Title: Leucine-rich repeat transmembrane protein kinase (OJ1743A09.16) in Oryza sativa [A0A8J8YA77]

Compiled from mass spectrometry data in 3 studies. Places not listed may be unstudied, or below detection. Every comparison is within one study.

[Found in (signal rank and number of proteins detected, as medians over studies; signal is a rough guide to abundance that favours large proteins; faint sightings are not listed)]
leaf  #1500 of 7700 (2 studies, 1200 to 1800)
seedling  #1800 of 4200 (1 study)

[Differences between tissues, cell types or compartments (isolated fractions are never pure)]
seed vs leaf — Oryza sativa — 8.5-fold lower (n=3)